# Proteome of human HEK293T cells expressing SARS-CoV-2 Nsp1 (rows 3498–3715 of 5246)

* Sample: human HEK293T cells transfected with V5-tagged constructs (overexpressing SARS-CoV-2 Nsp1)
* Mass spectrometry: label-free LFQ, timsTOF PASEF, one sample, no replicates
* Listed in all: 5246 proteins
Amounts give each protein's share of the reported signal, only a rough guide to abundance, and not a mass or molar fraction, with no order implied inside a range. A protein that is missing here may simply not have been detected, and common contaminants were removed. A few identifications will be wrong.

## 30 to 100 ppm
{"Gene": "ABAT", "Accession": "P80404", "Protein": "4-aminobutyrate aminotransferase, mitochondrial"}
{"Gene": "ABI2", "Accession": "Q9NYB9", "Protein": "Abl interactor 2"}
{"Gene": "ABLIM1", "Accession": "O14639", "Protein": "Actin-binding LIM protein 1"}
{"Gene": "ABT1", "Accession": "Q9ULW3", "Protein": "Activator of basal transcription 1"}
{"Gene": "ACAP2", "Accession": "Q15057", "Protein": "Arf-GAP with coiled-coil, ANK repeat and PH domain-containing protein 2"}
{"Gene": "ACP6", "Accession": "Q9NPH0", "Protein": "Lysophosphatidic acid phosphatase type 6"}
{"Gene": "ACTR1B", "Accession": "P42025", "Protein": "Beta-centractin"}
{"Gene": "AGFG1", "Accession": "P52594", "Protein": "Arf-GAP domain and FG repeat-containing protein 1"}
{"Gene": "AGTPBP1", "Accession": "Q9UPW5", "Protein": "Cytosolic carboxypeptidase 1"}
{"Gene": "ALG13", "Accession": "Q9NP73", "Protein": "UDP-N-acetylglucosamine transferase subunit ALG13"}
{"Gene": "AMOTL1", "Accession": "Q8IY63", "Protein": "Angiomotin-like protein 1"}
{"Gene": "ANAPC5", "Accession": "Q9UJX4", "Protein": "Anaphase-promoting complex subunit 5"}
{"Gene": "ANKHD1", "Accession": "Q8IWZ3", "Protein": "Ankyrin repeat and KH domain-containing protein 1"}
{"Gene": "ANKRD13A/ANKRD13D", "Accession": "Q8IZ07", "Protein": "Ankyrin repeat domain-containing protein 13A"}
{"Gene": "ANXA1", "Accession": "P04083", "Protein": "Annexin A1"}
{"Gene": "ARFIP2", "Accession": "P53365", "Protein": "Arfaptin-2"}
{"Gene": "ARID2", "Accession": "Q68CP9", "Protein": "AT-rich interactive domain-containing protein 2"}
{"Gene": "ARID4B", "Accession": "Q4LE39", "Protein": "AT-rich interactive domain-containing protein 4B"}
{"Gene": "ARL15", "Accession": "Q9NXU5", "Protein": "ADP-ribosylation factor-like protein 15"}
{"Gene": "ARMC8", "Accession": "Q8IUR7", "Protein": "Armadillo repeat-containing protein 8"}
{"Gene": "ARPIN", "Accession": "Q7Z6K5", "Protein": "Arpin"}
{"Gene": "ASAH1", "Accession": "Q13510", "Protein": "Acid ceramidase"}
{"Gene": "ATR", "Accession": "Q13535", "Protein": "Serine/threonine-protein kinase ATR"}
{"Gene": "AVEN", "Accession": "Q9NQS1", "Protein": "Cell death regulator Aven"}
{"Gene": "BAP1", "Accession": "Q92560", "Protein": "Ubiquitin carboxyl-terminal hydrolase BAP1"}
{"Gene": "BCL11A", "Accession": "Q9H165", "Protein": "BCL11 transcription factor A"}
{"Gene": "BCR", "Accession": "P11274", "Protein": "Breakpoint cluster region protein"}
{"Gene": "BMP2K", "Accession": "Q9NSY1", "Protein": "BMP-2-inducible protein kinase"}
{"Gene": "CAMSAP3", "Accession": "Q9P1Y5", "Protein": "Calmodulin-regulated spectrin-associated protein 3"}
{"Gene": "CAP2", "Accession": "P40123", "Protein": "Adenylyl cyclase-associated protein 2"}
{"Gene": "CAST", "Accession": "P20810", "Protein": "Calpastatin"}
{"Gene": "CCDC137", "Accession": "Q6PK04", "Protein": "Coiled-coil domain-containing protein 137"}
{"Gene": "CCDC93", "Accession": "Q567U6", "Protein": "Coiled-coil domain-containing protein 93"}
{"Gene": "CDC42BPB", "Accession": "Q9Y5S2", "Protein": "Serine/threonine-protein kinase MRCK beta"}
{"Gene": "CDCA5", "Accession": "Q96FF9", "Protein": "Sororin"}
{"Gene": "CDCA8", "Accession": "Q53HL2", "Protein": "Borealin"}
{"Gene": "CEP41", "Accession": "Q9BYV8", "Protein": "Centrosomal protein of 41 kDa"}
{"Gene": "CERT1", "Accession": "Q9Y5P4", "Protein": "Ceramide transfer protein"}
{"Gene": "CHD7", "Accession": "Q9P2D1", "Protein": "Chromodomain-helicase-DNA-binding protein 7"}
{"Gene": "CHMP3", "Accession": "Q9Y3E7", "Protein": "Charged multivesicular body protein 3"}
{"Gene": "CHMP7", "Accession": "Q8WUX9", "Protein": "Charged multivesicular body protein 7"}
{"Gene": "CLP1", "Accession": "Q92989", "Protein": "Polyribonucleotide 5'-hydroxyl-kinase Clp1"}
{"Gene": "CNOT2", "Accession": "Q9NZN8", "Protein": "CCR4-NOT transcription complex subunit 2"}
{"Gene": "CNOT3", "Accession": "O75175", "Protein": "CCR4-NOT transcription complex subunit 3"}
{"Gene": "CNOT9", "Accession": "Q92600", "Protein": "CCR4-NOT transcription complex subunit 9"}
{"Gene": "COIL", "Accession": "P38432", "Protein": "Coilin"}
{"Gene": "COMMD2", "Accession": "Q86X83", "Protein": "COMM domain-containing protein 2"}
{"Gene": "COMMD4", "Accession": "Q9H0A8", "Protein": "COMM domain-containing protein 4"}
{"Gene": "CTDSPL2", "Accession": "Q05D32", "Protein": "CTD small phosphatase-like protein 2"}
{"Gene": "CXADR", "Accession": "P78310", "Protein": "Coxsackievirus and adenovirus receptor"}
{"Gene": "DCAKD", "Accession": "Q8WVC6", "Protein": "Dephospho-CoA kinase domain-containing protein"}
{"Gene": "DDX51", "Accession": "Q8N8A6", "Protein": "ATP-dependent RNA helicase DDX51"}
{"Gene": "DECR1", "Accession": "Q16698", "Protein": "2,4-dienoyl-CoA reductase [(3E)-enoyl-CoA-producing], mitochondrial"}
{"Gene": "DGCR8", "Accession": "Q8WYQ5", "Protein": "Microprocessor complex subunit DGCR8"}
{"Gene": "DHX33", "Accession": "Q9H6R0", "Protein": "ATP-dependent RNA helicase DHX33"}
{"Gene": "DIPK2A", "Accession": "Q8NDZ4", "Protein": "Divergent protein kinase domain 2A"}
{"Gene": "DMAP1", "Accession": "Q9NPF5", "Protein": "DNA methyltransferase 1-associated protein 1"}
{"Gene": "DOCK1", "Accession": "Q14185", "Protein": "Dedicator of cytokinesis protein 1"}
{"Gene": "DSCC1", "Accession": "Q9BVC3", "Protein": "Sister chromatid cohesion protein DCC1"}
{"Gene": "DST", "Accession": "Q03001", "Protein": "Dystonin"}
{"Gene": "DUSP9", "Accession": "Q99956", "Protein": "Dual specificity protein phosphatase 9"}
{"Gene": "ECE1", "Accession": "P42892", "Protein": "Endothelin-converting enzyme 1"}
{"Gene": "ECSIT", "Accession": "Q9BQ95", "Protein": "Evolutionarily conserved signaling intermediate in Toll pathway, mitochondrial"}
{"Gene": "EMC3", "Accession": "Q9P0I2", "Protein": "ER membrane protein complex subunit 3"}
{"Gene": "EP400", "Accession": "Q96L91", "Protein": "E1A-binding protein p400"}
{"Gene": "ERGIC3", "Accession": "Q9Y282", "Protein": "Endoplasmic reticulum-Golgi intermediate compartment protein 3"}
{"Gene": "ESS2", "Accession": "Q96DF8", "Protein": "Splicing factor ESS-2 homolog"}
{"Gene": "EXD2", "Accession": "Q9NVH0", "Protein": "Exonuclease 3'-5' domain-containing protein 2"}
{"Gene": "EXOSC3", "Accession": "Q9NQT5", "Protein": "Exosome complex component RRP40"}
{"Gene": "EXTL2", "Accession": "Q9UBQ6", "Protein": "Exostosin-like 2"}
{"Gene": "FNBP1", "Accession": "Q96RU3", "Protein": "Formin-binding protein 1"}
{"Gene": "FRG1", "Accession": "Q14331", "Protein": "Protein FRG1"}
{"Gene": "GAMT", "Accession": "Q14353", "Protein": "Guanidinoacetate N-methyltransferase"}
{"Gene": "GCLC", "Accession": "P48506", "Protein": "Glutamate--cysteine ligase catalytic subunit"}
{"Gene": "GNS", "Accession": "P15586", "Protein": "N-acetylglucosamine-6-sulfatase"}
{"Gene": "GRK2", "Accession": "P25098", "Protein": "Beta-adrenergic receptor kinase 1"}
{"Gene": "GSN", "Accession": "P06396", "Protein": "Gelsolin"}
{"Gene": "HAUS2", "Accession": "Q9NVX0", "Protein": "HAUS augmin-like complex subunit 2"}
{"Gene": "HAUS6", "Accession": "Q7Z4H7", "Protein": "HAUS augmin-like complex subunit 6"}
{"Gene": "HEATR5B", "Accession": "Q9P2D3", "Protein": "HEAT repeat-containing protein 5B"}
{"Gene": "HECTD4", "Accession": "Q9Y4D8", "Protein": "Probable E3 ubiquitin-protein ligase HECTD4"}
{"Gene": "HERC2", "Accession": "O95714", "Protein": "E3 ubiquitin-protein ligase HERC2"}
{"Gene": "HIRA", "Accession": "P54198", "Protein": "Protein HIRA"}
{"Gene": "HOXD13", "Accession": "P35453", "Protein": "Homeobox protein Hox-D13"}
{"Gene": "HSDL1", "Accession": "Q3SXM5", "Protein": "Inactive hydroxysteroid dehydrogenase-like protein 1"}
{"Gene": "IKBKG", "Accession": "Q9Y6K9", "Protein": "NF-kappa-B essential modulator"}
{"Gene": "INTS2", "Accession": "Q9H0H0", "Protein": "Integrator complex subunit 2"}
{"Gene": "INTS7", "Accession": "Q9NVH2", "Protein": "Integrator complex subunit 7"}
{"Gene": "IRAK1", "Accession": "P51617", "Protein": "Interleukin-1 receptor-associated kinase 1"}
{"Gene": "IRGQ", "Accession": "Q8WZA9", "Protein": "Immunity-related GTPase family Q protein"}
{"Gene": "ISCU", "Accession": "Q9H1K1", "Protein": "Iron-sulfur cluster assembly enzyme ISCU"}
{"Gene": "KGD4", "Accession": "P82909", "Protein": "Alpha-ketoglutarate dehydrogenase component 4"}
{"Gene": "KIF3A", "Accession": "Q9Y496", "Protein": "Kinesin-like protein KIF3A"}
{"Gene": "LEMD3", "Accession": "Q9Y2U8", "Protein": "Inner nuclear membrane protein Man1"}
{"Gene": "LPP", "Accession": "Q93052", "Protein": "Lipoma-preferred partner"}
{"Gene": "LSM14A", "Accession": "Q8ND56", "Protein": "Protein LSM14 homolog A"}
{"Gene": "LSR", "Accession": "Q86X29", "Protein": "Lipolysis-stimulated lipoprotein receptor"}
{"Gene": "LZIC", "Accession": "Q8WZA0", "Protein": "Protein LZIC"}
{"Gene": "MAPK12", "Accession": "P53778", "Protein": "Mitogen-activated protein kinase 12"}
{"Gene": "MAPT", "Accession": "I3L170", "Protein": "Microtubule-associated protein"}
{"Gene": "MAU2", "Accession": "Q9Y6X3", "Protein": "MAU2 chromatid cohesion factor homolog"}
{"Gene": "MAVS", "Accession": "Q7Z434", "Protein": "Mitochondrial antiviral-signaling protein"}
{"Gene": "MED22", "Accession": "Q15528", "Protein": "Mediator of RNA polymerase II transcription subunit 22"}
{"Gene": "MED23", "Accession": "Q9ULK4", "Protein": "Mediator of RNA polymerase II transcription subunit 23"}
{"Gene": "MED25/PTOV1", "Accession": "Q71SY5", "Protein": "Mediator of RNA polymerase II transcription subunit 25"}
{"Gene": "MED29", "Accession": "Q9NX70", "Protein": "Mediator of RNA polymerase II transcription subunit 29"}
{"Gene": "METTL1", "Accession": "Q9UBP6", "Protein": "tRNA (guanine-N(7)-)-methyltransferase"}
{"Gene": "METTL13", "Accession": "Q8N6R0", "Protein": "eEF1A lysine and N-terminal methyltransferase"}
{"Gene": "MICALL1", "Accession": "Q8N3F8", "Protein": "MICAL-like protein 1"}
{"Gene": "MMTAG2", "Accession": "Q9BU76", "Protein": "Multiple myeloma tumor-associated protein 2"}
{"Gene": "MNX1", "Accession": "P50219", "Protein": "Motor neuron and pancreas homeobox protein 1"}
{"Gene": "MRPS11", "Accession": "P82912", "Protein": "Small ribosomal subunit protein uS11m"}
{"Gene": "MRPS17", "Accession": "Q9Y2R5", "Protein": "Small ribosomal subunit protein uS17m"}
{"Gene": "MRPS26", "Accession": "Q9BYN8", "Protein": "Small ribosomal subunit protein mS26"}
{"Gene": "MTF2", "Accession": "Q9Y483", "Protein": "Metal-response element-binding transcription factor 2"}
{"Gene": "MTRF1L", "Accession": "Q9UGC7", "Protein": "Peptide chain release factor 1-like, mitochondrial"}
{"Gene": "MYO1D", "Accession": "O94832", "Protein": "Unconventional myosin-Id"}
{"Gene": "MZT2B/MZT2A", "Accession": "Q6NZ67", "Protein": "Mitotic-spindle organizing protein 2B"}
{"Gene": "NAPG", "Accession": "Q99747", "Protein": "Gamma-soluble NSF attachment protein"}
{"Gene": "NCAPD3", "Accession": "P42695", "Protein": "Condensin-2 complex subunit D3"}
{"Gene": "NDUFAF5", "Accession": "Q5TEU4", "Protein": "Arginine-hydroxylase NDUFAF5, mitochondrial"}
{"Gene": "NFKBIE", "Accession": "O00221", "Protein": "NF-kappa-B inhibitor epsilon"}
{"Gene": "NHERF2", "Accession": "Q15599", "Protein": "Na(+)/H(+) exchange regulatory cofactor NHE-RF2"}
{"Gene": "NME7", "Accession": "Q9Y5B8", "Protein": "Nucleoside diphosphate kinase homolog 7"}
{"Gene": "NOPCHAP1", "Accession": "Q8N5I9", "Protein": "NOP protein chaperone 1"}
{"Gene": "NRDE2", "Accession": "Q9H7Z3", "Protein": "Nuclear exosome regulator NRDE2"}
{"Gene": "NSUN5/NSUN5P2", "Accession": "Q96P11", "Protein": "28S rRNA (cytosine-C(5))-methyltransferase"}
{"Gene": "NUMB", "Accession": "P49757", "Protein": "Protein numb homolog"}
{"Gene": "OTUD4", "Accession": "Q01804", "Protein": "OTU domain-containing protein 4"}
{"Gene": "OXR1", "Accession": "Q8N573", "Protein": "Oxidation resistance protein 1"}
{"Gene": "PARD3", "Accession": "Q8TEW0", "Protein": "Partitioning defective 3 homolog"}
{"Gene": "PARD6B", "Accession": "Q9BYG5", "Protein": "Partitioning defective 6 homolog beta"}
{"Gene": "PARS2", "Accession": "Q7L3T8", "Protein": "Probable proline--tRNA ligase, mitochondrial"}
{"Gene": "PCM1", "Accession": "Q15154", "Protein": "Pericentriolar material 1 protein"}
{"Gene": "PDLIM3", "Accession": "Q53GG5", "Protein": "PDZ and LIM domain protein 3"}
{"Gene": "PFN2", "Accession": "P35080", "Protein": "Profilin-2"}
{"Gene": "PI4KA", "Accession": "P42356", "Protein": "Phosphatidylinositol 4-kinase alpha"}
{"Gene": "PISD", "Accession": "Q9UG56", "Protein": "Phosphatidylserine decarboxylase proenzyme, mitochondrial"}
{"Gene": "PLCG2", "Accession": "P16885", "Protein": "1-phosphatidylinositol 4,5-bisphosphate phosphodiesterase gamma-2"}
{"Gene": "POLR2G", "Accession": "P62487", "Protein": "DNA-directed RNA polymerase II subunit RPB7"}
{"Gene": "POLR3E", "Accession": "Q9NVU0", "Protein": "DNA-directed RNA polymerase III subunit RPC5"}
{"Gene": "PPIP5K2/PPIP5K1", "Accession": "O43314", "Protein": "Inositol hexakisphosphate and diphosphoinositol-pentakisphosphate kinase 2"}
{"Gene": "PPM1B", "Accession": "O75688", "Protein": "Protein phosphatase 1B"}
{"Gene": "PPOX", "Accession": "P50336", "Protein": "Protoporphyrinogen oxidase"}
{"Gene": "PRMT7", "Accession": "Q9NVM4", "Protein": "Protein arginine N-methyltransferase 7"}
{"Gene": "PRRC2B", "Accession": "Q5JSZ5", "Protein": "Protein PRRC2B"}
{"Gene": "PSMD5", "Accession": "Q16401", "Protein": "26S proteasome non-ATPase regulatory subunit 5"}
{"Gene": "RAB2B", "Accession": "Q8WUD1", "Protein": "Ras-related protein Rab-2B"}
{"Gene": "RABEPK", "Accession": "Q7Z6M1", "Protein": "Rab9 effector protein with kelch motifs"}
{"Gene": "RAC3", "Accession": "P60763", "Protein": "Ras-related C3 botulinum toxin substrate 3"}
{"Gene": "RBBP5", "Accession": "Q15291", "Protein": "Retinoblastoma-binding protein 5"}
{"Gene": "REXO4", "Accession": "Q9GZR2", "Protein": "RNA exonuclease 4"}
{"Gene": "RFK", "Accession": "Q969G6", "Protein": "Riboflavin kinase"}
{"Gene": "RNF113A", "Accession": "O15541", "Protein": "E3 ubiquitin-protein ligase RNF113A"}
{"Gene": "RNPC3", "Accession": "Q96LT9", "Protein": "RNA-binding region-containing protein 3"}
{"Gene": "RPAP2", "Accession": "Q8IXW5", "Protein": "Putative RNA polymerase II subunit B1 CTD phosphatase RPAP2"}
{"Gene": "RPS6KA5", "Accession": "O75582", "Protein": "Ribosomal protein S6 kinase alpha-5"}
{"Gene": "RSBN1", "Accession": "Q5VWQ0", "Protein": "Lysine-specific demethylase 9"}
{"Gene": "SASS6", "Accession": "Q6UVJ0", "Protein": "Spindle assembly abnormal protein 6 homolog"}
{"Gene": "SCD", "Accession": "O00767", "Protein": "Stearoyl-CoA desaturase"}
{"Gene": "SCFD2", "Accession": "Q8WU76", "Protein": "Sec1 family domain-containing protein 2"}
{"Gene": "SEC11C", "Accession": "Q9BY50", "Protein": "Signal peptidase complex catalytic subunit SEC11C"}
{"Gene": "SENP1", "Accession": "Q9P0U3", "Protein": "Sentrin-specific protease 1"}
{"Gene": "SENP8", "Accession": "Q96LD8", "Protein": "Sentrin-specific protease 8"}
{"Gene": "SETD1A", "Accession": "O15047", "Protein": "Histone-lysine N-methyltransferase SETD1A"}
{"Gene": "SIX4", "Accession": "Q9UIU6", "Protein": "Homeobox protein SIX4"}
{"Gene": "SLC25A22", "Accession": "Q9H936", "Protein": "Mitochondrial glutamate carrier 1"}
{"Gene": "SLC30A9", "Accession": "Q6PML9", "Protein": "Proton-coupled zinc antiporter SLC30A9, mitochondrial"}
{"Gene": "SLC44A1", "Accession": "Q8WWI5", "Protein": "Choline transporter-like protein 1"}
{"Gene": "SLC4A2", "Accession": "P04920", "Protein": "Anion exchange protein 2"}
{"Gene": "SLITRK5", "Accession": "O94991", "Protein": "SLIT and NTRK-like protein 5"}
{"Gene": "SPRYD7", "Accession": "Q5W111", "Protein": "SPRY domain-containing protein 7"}
{"Gene": "SRC", "Accession": "P12931", "Protein": "Proto-oncogene tyrosine-protein kinase Src"}
{"Gene": "SREK1IP1", "Accession": "Q8N9Q2", "Protein": "Protein SREK1IP1"}
{"Gene": "SRGAP2/SRGAP2C/SRGAP2B", "Accession": "O75044", "Protein": "SLIT-ROBO Rho GTPase-activating protein 2"}
{"Gene": "SRSF12", "Accession": "Q8WXF0", "Protein": "Serine/arginine-rich splicing factor 12"}
{"Gene": "STBD1", "Accession": "O95210", "Protein": "Starch-binding domain-containing protein 1"}
{"Gene": "STK10", "Accession": "O94804", "Protein": "Serine/threonine-protein kinase 10"}
{"Gene": "STRN4", "Accession": "Q9NRL3", "Protein": "Striatin-4"}
{"Gene": "STX16", "Accession": "O14662", "Protein": "Syntaxin-16"}
{"Gene": "STX17", "Accession": "P56962", "Protein": "Syntaxin-17"}
{"Gene": "SUDS3", "Accession": "Q9H7L9", "Protein": "Sin3 histone deacetylase corepressor complex component SDS3"}
{"Gene": "TAB2", "Accession": "Q9NYJ8", "Protein": "TGF-beta-activated kinase 1 and MAP3K7-binding protein 2"}
{"Gene": "TAF5", "Accession": "Q15542", "Protein": "Transcription initiation factor TFIID subunit 5"}
{"Gene": "TAF5L", "Accession": "O75529", "Protein": "TAF5-like RNA polymerase II p300/CBP-associated factor-associated factor 65 kDa subunit 5L"}
{"Gene": "TBC1D9B", "Accession": "Q66K14", "Protein": "TBC1 domain family member 9B"}
{"Gene": "TBK1", "Accession": "Q9UHD2", "Protein": "Serine/threonine-protein kinase TBK1"}
{"Gene": "TCAF1", "Accession": "Q9Y4C2", "Protein": "TRPM8 channel-associated factor 1"}
{"Gene": "TIGAR", "Accession": "Q9NQ88", "Protein": "Fructose-2,6-bisphosphatase TIGAR"}
{"Gene": "TLE4", "Accession": "Q04727", "Protein": "Transducin-like enhancer protein 4"}
{"Gene": "TMEM214", "Accession": "Q6NUQ4", "Protein": "Transmembrane protein 214"}
{"Gene": "TRAF2", "Accession": "Q12933", "Protein": "TNF receptor-associated factor 2"}
{"Gene": "TRAPPC13", "Accession": "A5PLN9", "Protein": "Trafficking protein particle complex subunit 13"}
{"Gene": "TRMU", "Accession": "O75648", "Protein": "Mitochondrial tRNA-specific 2-thiouridylase 1"}
{"Gene": "TTC28", "Accession": "Q96AY4", "Protein": "Tetratricopeptide repeat protein 28"}
{"Gene": "TTC33", "Accession": "Q6PID6", "Protein": "Tetratricopeptide repeat protein 33"}
{"Gene": "TTC5", "Accession": "Q8N0Z6", "Protein": "Tetratricopeptide repeat protein 5"}
{"Gene": "TTF2", "Accession": "Q9UNY4", "Protein": "Transcription termination factor 2"}
{"Gene": "TUBE1", "Accession": "Q9UJT0", "Protein": "Tubulin epsilon chain"}
{"Gene": "TYW3", "Accession": "Q6IPR3", "Protein": "tRNA wybutosine-synthesizing protein 3 homolog"}
{"Gene": "UNK", "Accession": "Q9C0B0", "Protein": "RING finger protein unkempt homolog"}
{"Gene": "URI1", "Accession": "O94763", "Protein": "Unconventional prefoldin RPB5 interactor 1"}
{"Gene": "USP16", "Accession": "Q9Y5T5", "Protein": "Ubiquitin carboxyl-terminal hydrolase 16"}
{"Gene": "VCPIP1", "Accession": "Q96JH7", "Protein": "Deubiquitinating protein VCPIP1"}
{"Gene": "VPS13A", "Accession": "Q96RL7", "Protein": "Intermembrane lipid transfer protein VPS13A"}
{"Gene": "VPS16", "Accession": "Q9H269", "Protein": "Vacuolar protein sorting-associated protein 16 homolog"}
{"Gene": "VPS50", "Accession": "Q96JG6", "Protein": "Syndetin"}
{"Gene": "WDCP", "Accession": "Q9H6R7", "Protein": "WD repeat and coiled-coil-containing protein"}
{"Gene": "WDFY1", "Accession": "Q8IWB7", "Protein": "WD repeat and FYVE domain-containing protein 1"}
{"Gene": "WDR46", "Accession": "O15213", "Protein": "WD repeat-containing protein 46"}
{"Gene": "XPC", "Accession": "Q01831", "Protein": "DNA repair protein complementing XP-C cells"}
{"Gene": "YAP1", "Accession": "P46937", "Protein": "Transcriptional coactivator YAP1"}
{"Gene": "YEATS2", "Accession": "Q9ULM3", "Protein": "YEATS domain-containing protein 2"}
{"Gene": "YJU2", "Accession": "Q9BW85", "Protein": "Splicing factor YJU2"}
{"Gene": "ZMAT2", "Accession": "Q96NC0", "Protein": "Zinc finger matrin-type protein 2"}
{"Gene": "ZNF24", "Accession": "P17028", "Protein": "Zinc finger protein 24"}
{"Gene": "ZNF316", "Accession": "A6NFI3", "Protein": "Zinc finger protein 316"}
{"Gene": "ZNF691", "Accession": "Q5VV52", "Protein": "Zinc finger protein 691"}